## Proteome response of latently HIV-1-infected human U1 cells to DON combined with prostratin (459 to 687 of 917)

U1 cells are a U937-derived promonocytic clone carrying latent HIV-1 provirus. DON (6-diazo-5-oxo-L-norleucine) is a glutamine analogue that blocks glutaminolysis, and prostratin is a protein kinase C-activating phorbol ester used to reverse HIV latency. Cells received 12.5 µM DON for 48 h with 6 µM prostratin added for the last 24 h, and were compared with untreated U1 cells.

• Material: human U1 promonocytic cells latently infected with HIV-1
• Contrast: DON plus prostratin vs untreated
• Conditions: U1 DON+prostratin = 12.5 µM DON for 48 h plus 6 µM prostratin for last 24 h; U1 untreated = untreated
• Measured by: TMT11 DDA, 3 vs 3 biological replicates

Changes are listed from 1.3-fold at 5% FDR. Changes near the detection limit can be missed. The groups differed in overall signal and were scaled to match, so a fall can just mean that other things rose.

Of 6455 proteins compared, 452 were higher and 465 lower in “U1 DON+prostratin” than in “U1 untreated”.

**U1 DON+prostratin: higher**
High mobility group protein B2 (HMGB2): 1.4x, 3/3 agree, q=0.0006; Chromosome-associated kinesin KIF4A (KIF4A): 1.4x, 3/3 agree, q=0.0005; Kinesin-like protein KIF11 (KIF11): 1.4x, 3/3 agree, q=0.0003; Ras-related protein Rab-8B (RAB8B): 1.4x, 3/3 agree, q=0.0005; Guanine nucleotide-binding protein-like 1 (GNL1): 1.4x, 3/3 agree, q=0.0004; Torsin-4A (TOR4A): 1.4x, 3/3 agree, q=0.002; UDP-N-acetylglucosamine--peptide N-acetylglucosaminyltransferase 110 kDa subunit (OGT): 1.4x, 3/3 agree, q=0.002; Ribosomal protein S6 kinase alpha-5 (RPS6KA5): 1.4x, 3/3 agree, q=0.004; Annexin A1 (ANXA1): 1.4x, 3/3 agree, q=0.0008; Methyl-CpG-binding domain protein 1 (MBD1): 1.4x, 3/3 agree, q=0.01; Regulator of nonsense transcripts 3B (UPF3B): 1.4x, 3/3 agree, q=0.0006; Sideroflexin-2 (SFXN2): 1.4x, 3/3 agree, q=0.02; Iron-sulfur cluster co-chaperone protein HscB (HSCB): 1.4x, 3/3 agree, q=0.009; Inositol 1,4,5-trisphosphate receptor-interacting protein (ITPRIP): 1.4x, 3/3 agree, q=0.02; Transcription factor JunB (JUNB): 1.4x, 3/3 agree, q=0.0003; Ceramide synthase 5 (CERS5): 1.4x, 3/3 agree, q=0.008; Saccharopine dehydrogenase-like oxidoreductase (SCCPDH): 1.4x, 3/3 agree, q=0.0009; Myoferlin (MYOF): 1.4x, 3/3 agree, q=0.003; Dehydrogenase/reductase SDR family member 9 (DHRS9): 1.4x, 3/3 agree, q=0.01.
Microtubule-associated protein 1S (MAP1S): 1.4x, 3/3 agree, q=0.0002; Peregrin (BRPF1): 1.4x, 3/3 agree, q=0.002; Histone H2AX (H2AX): 1.4x, 3/3 agree, q=0.02; Nuclear body protein SP140-like protein (SP140L): 1.4x, 3/3 agree, q=0.02; 2-5A-dependent ribonuclease (RNASEL): 1.4x, 3/3 agree, q=0.002; Prelamin-A/C (LMNA): 1.4x, 3/3 agree, q=0.0002; Deoxyribonuclease-2-alpha (DNASE2): 1.4x, 3/3 agree, q=0.001; FAS-associated factor 2 (FAF2): 1.4x, 3/3 agree, q=0.0004; 1-acyl-sn-glycerol-3-phosphate acyltransferase alpha (AGPAT1): 1.4x, 3/3 agree, q=0.001; ER membrane protein complex subunit 6 (EMC6): 1.4x, 3/3 agree, q=0.002; Proteolipid protein 2 (PLP2): 1.4x, 3/3 agree, q=0.005; Ras-related protein Rab-7L1 (RAB29): 1.4x, 3/3 agree, q=0.003; Transmembrane protein 41A (TMEM41A): 1.4x, 3/3 agree, q=0.004; Mitochondrial calcium uniporter regulator 1 (MCUR1): 1.4x, 3/3 agree, q=0.03; 2,4-dienoyl-CoA reductase [(3E)-enoyl-CoA-producing], mitochondrial (DECR1): 1.4x, 3/3 agree, q=0.0002; Immunoglobulin alpha Fc receptor (FCAR): 1.4x, 3/3 agree, q=0.03; DNA repair protein complementing XP-C cells (XPC): 1.4x, 3/3 agree, q=0.005; [Pyruvate dehydrogenase [acetyl-transferring]]-phosphatase 1, mitochondrial (PDP1): 1.4x, 3/3 agree, q=0.004; Methionine aminopeptidase 1D, mitochondrial (METAP1D): 1.4x, 3/3 agree, q=0.002.
Immunity-related GTPase family Q protein (IRGQ): 1.4x, 3/3 agree, q=0.0002; Protein odr-4 homolog (ODR4): 1.4x, 3/3 agree, q=0.005; Lipase maturation factor 2 (LMF2): 1.4x, 3/3 agree, q=0.01; Epithelial membrane protein 3 (EMP3): 1.4x, 3/3 agree, q=0.04; Phospholipid transfer protein C2CD2L (C2CD2L): 1.4x, 3/3 agree, q=0.01; Coiled-coil domain-containing protein 134 (CCDC134): 1.4x, 3/3 agree, q=0.001; Zinc transporter SLC39A7 (SLC39A7): 1.4x, 3/3 agree, q=0.002; Myosin-10 (MYH10): 1.4x, 3/3 agree, q=0.01; Centromere protein I (CENPI): 1.4x, 2/2 agree, q=0.04; ADP-ribosylation factor-like protein 6-interacting protein 1 (ARL6IP1): 1.4x, 3/3 agree, q=0.002; Apolipoprotein B receptor (APOBR): 1.4x, 3/3 agree, q=0.0003; Ras-related protein R-Ras (RRAS): 1.4x, 3/3 agree, q=0.01; Dolichyl-diphosphooligosaccharide--protein glycosyltransferase subunit MAGT1 (MAGT1): 1.4x, 3/3 agree, q=0.0007; Nuclear factor NF-kappa-B p100 subunit (NFKB2): 1.4x, 3/3 agree, q=0.0007; Inactive hydroxysteroid dehydrogenase-like protein 1 (HSDL1): 1.4x, 3/3 agree, q=0.002; Interferon-induced 35 kDa protein (IFI35): 1.4x, 3/3 agree, q=0.04; Protein MCM10 homolog (MCM10): 1.4x, 3/3 agree, q=0.01; Very-long-chain 3-oxoacyl-CoA reductase (HSD17B12): 1.4x, 3/3 agree, q=0.002; Protein kinase C and casein kinase substrate in neurons protein 2 (PACSIN2): 1.4x, 3/3 agree, q=0.0003.
DNA repair protein XRCC1 (XRCC1): 1.4x, 3/3 agree, q=0.0003; A-kinase anchor protein 17A (AKAP17A): 1.4x, 3/3 agree, q=0.0003; Ubiquitin-conjugating enzyme E2 J1 (UBE2J1): 1.4x, 3/3 agree, q=0.0009; Angiomotin-like protein 2 (AMOTL2): 1.4x, 2/2 agree, q=0.03; Phosphatidylinositol 4-phosphate 5-kinase type-1 alpha (PIP5K1A): 1.4x, 3/3 agree, q=0.005; E3 ubiquitin-protein ligase TRIM21 (TRIM21): 1.4x, 3/3 agree, q=0.0004; Delta(14)-sterol reductase LBR (LBR): 1.4x, 3/3 agree, q=0.007; Ubiquitin-like modifier-activating enzyme 7 (UBA7): 1.4x, 3/3 agree, q=0.002; Zinc finger FYVE domain-containing protein 16 (ZFYVE16): 1.4x, 3/3 agree, q=0.003; ELL-associated factor 1 (EAF1): 1.4x, 3/3 agree, q=0.006; Dolichyl-phosphate beta-glucosyltransferase (ALG5): 1.4x, 3/3 agree, q=0.005; 7-dehydrocholesterol reductase (DHCR7): 1.4x, 3/3 agree, q=0.0003; AP-1 complex subunit sigma-2 (AP1S2): 1.4x, 3/3 agree, q=0.03; Sterol O-acyltransferase 1 (SOAT1): 1.4x, 3/3 agree, q=0.004; RAS protein activator like-3 (RASAL3): 1.4x, 3/3 agree, q=0.001; Protein CASC3 (CASC3): 1.4x, 3/3 agree, q=0.008; Ubiquitin thioesterase OTU1 (YOD1): 1.4x, 3/3 agree, q=0.005; E3 ubiquitin-protein ligase TRIM22 (TRIM22): 1.4x, 3/3 agree, q=0.02; Vascular endothelial zinc finger 1 (VEZF1): 1.4x, 3/3 agree, q=0.009.
Transcriptional regulator protein Pur-beta (PURB): 1.4x, 3/3 agree, q=0.0008; Zinc finger protein 512 (ZNF512): 1.4x, 3/3 agree, q=0.006; Protein FAM76B (FAM76B): 1.4x, 3/3 agree, q=0.001; Ras-related protein Rab-7b (RAB7B): 1.4x, 3/3 agree, q=0.02; G2 and S phase-expressed protein 1 (GTSE1): 1.4x, 3/3 agree, q=0.01; Membrane-associated progesterone receptor component 2 (PGRMC2): 1.4x, 3/3 agree, q=0.001; Transmembrane and ubiquitin-like domain-containing protein 2 (TMUB2): 1.4x, 3/3 agree, q=0.05; Vacuolar ATPase assembly protein VMA12 (VMA12): 1.4x, 3/3 agree, q=0.003; DNA methyltransferase 1-associated protein 1 (DMAP1): 1.4x, 3/3 agree, q=0.0007; 2',3'-cyclic-nucleotide 3'-phosphodiesterase (CNP): 1.4x, 3/3 agree, q=0.0002; Transmembrane protein 214 (TMEM214): 1.4x, 3/3 agree, q=0.0003; Tenascin-N (TNN): 1.4x, 3/3 agree, q=0.008; Phosphatidylserine lipase ABHD16A (ABHD16A): 1.4x, 3/3 agree, q=0.0007; Protein timeless homolog (TIMELESS): 1.4x, 3/3 agree, q=0.0009; 1-acyl-sn-glycerol-3-phosphate acyltransferase gamma (AGPAT3): 1.4x, 3/3 agree, q=0.01; Glucosidase 2 subunit beta (PRKCSH): 1.4x, 3/3 agree, q=0.0003; Proline-rich protein 11 (PRR11): 1.4x, 3/3 agree, q=0.03; Zinc finger SWIM domain-containing protein 8 (ZSWIM8): 1.4x, 3/3 agree, q=0.04; Peroxisomal 2,4-dienoyl-CoA reductase [(3E)-enoyl-CoA-producing] (DECR2): 1.4x, 3/3 agree, q=0.005.
Centrin-2 (CETN2): 1.4x, 3/3 agree, q=0.0009; Putative Polycomb group protein ASXL3 (ASXL3): 1.4x, 3/3 agree, q=0.04; Serine dehydratase-like (SDSL): 1.4x, 3/3 agree, q=0.002; Calcium load-activated calcium channel (TMCO1): 1.4x, 3/3 agree, q=0.002; Kinesin-like protein KIF3B (KIF3B): 1.4x, 3/3 agree, q=0.003; Plasma membrane calcium-transporting ATPase 1 (ATP2B1): 1.4x, 3/3 agree, q=0.002; Lysosome membrane protein 2 (SCARB2): 1.4x, 3/3 agree, q=0.004; Vitamin K epoxide reductase complex subunit 1 (VKORC1): 1.4x, 3/3 agree, q=0.002; Selenocysteine insertion sequence-binding protein 2-like (SECISBP2L): 1.4x, 3/3 agree, q=0.03; Syntaxin-3 (STX3): 1.4x, 3/3 agree, q=0.003; CDGSH iron-sulfur domain-containing protein 2 (CISD2): 1.4x, 3/3 agree, q=0.002; Tight junction-associated protein 1 (TJAP1): 1.4x, 3/3 agree, q=0.006; Serine/threonine-protein kinase 17B (STK17B): 1.4x, 3/3 agree, q=0.007; Vasodilator-stimulated phosphoprotein (VASP): 1.4x, 3/3 agree, q=0.0003; Vacuolar protein sorting-associated protein 41 homolog (VPS41): 1.4x, 3/3 agree, q=0.001; Syntaxin-4 (STX4): 1.4x, 3/3 agree, q=0.0005; Flotillin-1 (FLOT1): 1.4x, 3/3 agree, q=0.0003; MHC class II regulatory factor RFX1 (RFX1): 1.4x, 3/3 agree, q=0.003; Separin (ESPL1): 1.4x, 3/3 agree, q=0.009.

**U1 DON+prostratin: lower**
Arrestin domain-containing protein 1 (ARRDC1): 1.5x, 3/3 agree, q=0.008; Mid1-interacting protein 1 (MID1IP1): 1.5x, 3/3 agree, q=0.01; Signal recognition particle 9 kDa protein (SRP9): 1.5x, 3/3 agree, q=0.004; Disabled homolog 2 (DAB2): 1.5x, 2/2 agree, q=0.02; Helicase-like transcription factor (HLTF): 1.5x, 3/3 agree, q=0.007; Something about silencing protein 10 (UTP3): 1.5x, 3/3 agree, q=0.004; Coiled-coil domain-containing protein 12 (CCDC12): 1.5x, 3/3 agree, q=0.0002; Small ribosomal subunit protein eS12 (RPS12): 1.5x, 3/3 agree, q=0.0001; Friend leukemia integration 1 transcription factor (FLI1): 1.5x, 3/3 agree, q=0.0002; Small nuclear ribonucleoprotein Sm D3 (SNRPD3): 1.5x, 3/3 agree, q=0.002; Coiled-coil domain-containing protein 68 (CCDC68): 1.5x, 3/3 agree, q=0.001; Chromatin assembly factor 1 subunit A (CHAF1A): 1.5x, 3/3 agree, q=0.0002; Ribosome quality control complex subunit TCF25 (TCF25): 1.5x, 3/3 agree, q=0.005; Retinal dehydrogenase 2 (ALDH1A2): 1.5x, 2/2 agree, q=0.02; NADH dehydrogenase [ubiquinone] 1 alpha subcomplex subunit 3 (NDUFA3): 1.5x, 3/3 agree, q=0.005; Ribosomal RNA processing protein 36 homolog (RRP36): 1.5x, 3/3 agree, q=0.009; Large ribosomal subunit protein uL11 (RPL12): 1.5x, 3/3 agree, q=0.0003; E3 ubiquitin-protein ligase RNF181 (RNF181): 1.5x, 3/3 agree, q=0.004; Growth hormone-inducible transmembrane protein (GHITM): 1.5x, 3/3 agree, q=0.002; RNA-binding protein RO60 (RO60): 1.5x, 3/3 agree, q=0.0003; Protein kinase C and casein kinase substrate in neurons protein 3 (PACSIN3): 1.5x, 3/3 agree, q=0.0003; Cytoplasmic tRNA 2-thiolation protein 1 (CTU1): 1.5x, 3/3 agree, q=0.005; Ribosomal RNA processing protein 1 homolog A (RRP1): 1.5x, 3/3 agree, q=0.0002; Centrosomal protein of 57 kDa (CEP57): 1.4x, 3/3 agree, q=0.007; Lysozyme C (LYZ): 1.4x, 3/3 agree, q=0.0005; Spectrin beta chain, non-erythrocytic 1 (SPTBN1): 1.4x, 3/3 agree, q=0.0003.
Myocyte-specific enhancer factor 2D (MEF2D): 1.4x, 3/3 agree, q=0.001; Large ribosomal subunit protein P1 (RPLP1): 1.4x, 3/3 agree, q=0.0006; Small ribosomal subunit protein mS29 (DAP3): 1.4x, 3/3 agree, q=0.0005; Dual specificity protein kinase TTK (TTK): 1.4x, 3/3 agree, q=0.001; Kidney mitochondrial carrier protein 1 (SLC25A30): 1.4x, 3/3 agree, q=0.003; Large ribosomal subunit protein uL18 (RPL5): 1.4x, 3/3 agree, q=0.0001; Complement component C1q receptor (CD93): 1.4x, 3/3 agree, q=0.0003; Large ribosomal subunit protein eL20 (RPL18A): 1.4x, 3/3 agree, q=0.0001; Large ribosomal subunit protein uL14m (MRPL14): 1.4x, 3/3 agree, q=0.003; AP-3 complex subunit beta-2 (AP3B2): 1.4x, 3/3 agree, q=0.008; Large ribosomal subunit protein eL6 (RPL6): 1.4x, 3/3 agree, q=0.0002; Probable ATP-dependent RNA helicase DDX5 (DDX5): 1.4x, 3/3 agree, q=0.0002; Large ribosomal subunit protein uL30 (RPL7): 1.4x, 3/3 agree, q=0.0001; Lysosomal protective protein (CTSA): 1.4x, 3/3 agree, q=0.0008; Eukaryotic translation initiation factor 1 (EIF1): 1.4x, 3/3 agree, q=0.01; U3 small nucleolar ribonucleoprotein protein IMP3 (IMP3): 1.4x, 3/3 agree, q=0.0007; Protein phosphatase Slingshot homolog 2 (SSH2): 1.4x, 3/3 agree, q=0.03; ATP-dependent RNA helicase DHX30 (DHX30): 1.4x, 3/3 agree, q=0.0008; Small ribosomal subunit protein eS10 (RPS10): 1.4x, 3/3 agree, q=0.0002; Monocarboxylate transporter 1 (SLC16A1): 1.4x, 3/3 agree, q=0.0003; Protein kinase C delta type (PRKCD): 1.4x, 3/3 agree, q=0.0002; Small ribosomal subunit protein uS2m (MRPS2): 1.4x, 3/3 agree, q=0.001; Coiled-coil domain-containing protein 186 (CCDC186): 1.4x, 3/3 agree, q=0.01; Large ribosomal subunit protein bL19m (MRPL19): 1.4x, 3/3 agree, q=0.001; Polyglutamine-binding protein 1 (PQBP1): 1.4x, 3/3 agree, q=0.0003; Ribosome biogenesis protein NOP53 (NOP53): 1.4x, 3/3 agree, q=0.003.
Large ribosomal subunit protein uL4 (RPL4): 1.4x, 3/3 agree, q=0.0001; Cytochrome c oxidase subunit NDUFA4 (NDUFA4): 1.4x, 3/3 agree, q=0.001; Large ribosomal subunit protein uL15m (MRPL15): 1.4x, 3/3 agree, q=0.0005; Large ribosomal subunit protein mL65 (MRPS30): 1.4x, 3/3 agree, q=0.005; Large ribosomal subunit protein eL43 (RPL37A): 1.4x, 3/3 agree, q=0.0002; Rhox homeobox family member 2B (RHOXF2B): 1.4x, 3/3 agree, q=0.002; Very low-density lipoprotein receptor (VLDLR): 1.4x, 3/3 agree, q=0.02; GTPase Era, mitochondrial (ERAL1): 1.4x, 3/3 agree, q=0.03; Ribonuclease P protein subunit p25-like protein (RPP25L): 1.4x, 3/3 agree, q=0.009; Pumilio homolog 1 (PUM1): 1.4x, 3/3 agree, q=0.0005; Myelin basic protein (MBP): 1.4x, 3/3 agree, q=0.001; RWD domain-containing protein 4 (RWDD4): 1.4x, 3/3 agree, q=0.002; Nucleolar protein 12 (NOL12): 1.4x, 3/3 agree, q=0.04; Heat shock cognate 71 kDa protein (HSPA8): 1.4x, 3/3 agree, q=0.0001; Nucleolar and spindle-associated protein 1 (NUSAP1): 1.4x, 3/3 agree, q=0.001; Small ribosomal subunit protein mS35 (MRPS35): 1.4x, 3/3 agree, q=0.003; Transcriptional repressor p66-beta (GATAD2B): 1.4x, 3/3 agree, q=0.0005; Protein phosphatase 1 regulatory subunit 14B (PPP1R14B): 1.4x, 3/3 agree, q=0.002; Protein kinase C beta type (PRKCB): 1.4x, 3/3 agree, q=0.0003; Large ribosomal subunit protein uL13 (RPL13A): 1.4x, 3/3 agree, q=0.0002; FMR1-interacting protein NUFIP2 (NUFIP2): 1.4x, 3/3 agree, q=0.0003; GRB10-interacting GYF protein 2 (GIGYF2): 1.4x, 3/3 agree, q=0.0002; Small ribosomal subunit protein uS8 (RPS15A): 1.4x, 3/3 agree, q=0.002; Pyridine nucleotide-disulfide oxidoreductase domain-containing protein 1 (PYROXD1): 1.4x, 3/3 agree, q=0.003; Small ribosomal subunit protein eS17 (RPS17): 1.4x, 3/3 agree, q=0.0004; NADH-ubiquinone oxidoreductase 75 kDa subunit, mitochondrial (NDUFS1): 1.4x, 3/3 agree, q=0.0003.
Astrocytic phosphoprotein PEA-15 (PEA15): 1.4x, 3/3 agree, q=0.0005; Cytochrome b-c1 complex subunit 1, mitochondrial (UQCRC1): 1.4x, 3/3 agree, q=0.0003; Serine/threonine-protein phosphatase PP1-gamma catalytic subunit (PPP1CC): 1.4x, 3/3 agree, q=0.01; 28S rRNA (uridine-N(3))-methyltransferase (SPOUT1): 1.4x, 3/3 agree, q=0.001; Activating transcription factor 7-interacting protein 1 (ATF7IP): 1.4x, 3/3 agree, q=0.003; Elongation factor G, mitochondrial (GFM1): 1.4x, 3/3 agree, q=0.0002; Myb-binding protein 1A (MYBBP1A): 1.4x, 3/3 agree, q=0.0003; Prostaglandin E synthase 3 (PTGES3): 1.4x, 3/3 agree, q=0.001; ADP-ribosylation factor-like protein 6-interacting protein 4 (ARL6IP4): 1.4x, 3/3 agree, q=0.0009; Calponin-2 (CNN2): 1.4x, 3/3 agree, q=0.0002; Clustered mitochondria protein homolog (CLUH): 1.4x, 3/3 agree, q=0.0002; Ribosome biogenesis protein BOP1 (BOP1): 1.4x, 3/3 agree, q=0.0002; Large ribosomal subunit protein mL62 (MRPL58): 1.4x, 3/3 agree, q=0.001; Cyclin-dependent kinase 12 (CDK12): 1.4x, 3/3 agree, q=0.002; Cytochrome c oxidase assembly protein COX19 (COX19): 1.4x, 3/3 agree, q=0.004; Large ribosomal subunit protein uL1 (RPL10A): 1.4x, 3/3 agree, q=0.0002; Small ribosomal subunit protein mS22 (MRPS22): 1.4x, 3/3 agree, q=0.0009; Zinc transporter ZIP10 (SLC39A10): 1.4x, 3/3 agree, q=0.002; ESF1 homolog (ESF1): 1.4x, 3/3 agree, q=0.0005; Heterogeneous nuclear ribonucleoprotein K (HNRNPK): 1.4x, 3/3 agree, q=0.0002; Heterogeneous nuclear ribonucleoprotein H (HNRNPH1): 1.4x, 3/3 agree, q=0.0003; Calcium/calmodulin-dependent protein kinase kinase 2 (CAMKK2): 1.4x, 3/3 agree, q=0.03; 182 kDa tankyrase-1-binding protein (TNKS1BP1): 1.4x, 3/3 agree, q=0.0009; COP9 signalosome complex subunit 8 (COPS8): 1.4x, 3/3 agree, q=0.007; Elongation factor 1-delta (EEF1D): 1.4x, 3/3 agree, q=0.0002; Heterogeneous nuclear ribonucleoprotein A3 (HNRNPA3): 1.4x, 3/3 agree, q=0.0003.
CCAAT/enhancer-binding protein zeta (CEBPZ): 1.4x, 3/3 agree, q=0.0004; Caspase-6 (CASP6): 1.4x, 3/3 agree, q=0.0008; Bromodomain-containing protein 9 (BRD9): 1.4x, 3/3 agree, q=0.009; E3 ubiquitin-protein ligase RNF169 (RNF169): 1.4x, 3/3 agree, q=0.006; Filamin-B (FLNB): 1.4x, 3/3 agree, q=0.0002; PALM2-AKAP2 fusion protein (PALM2AKAP2): 1.4x, 3/3 agree, q=0.0002; Nucleoside diphosphate kinase A (NME1): 1.4x, 3/3 agree, q=0.003; Insulin-like growth factor-binding protein 7 (IGFBP7): 1.4x, 3/3 agree, q=0.02; RNA-binding protein NOB1 (NOB1): 1.4x, 3/3 agree, q=0.0003; Large ribosomal subunit protein mL44 (MRPL44): 1.4x, 3/3 agree, q=0.001; tRNA (cytidine(32)/guanosine(34)-2'-O)-methyltransferase (FTSJ1): 1.4x, 3/3 agree, q=0.001.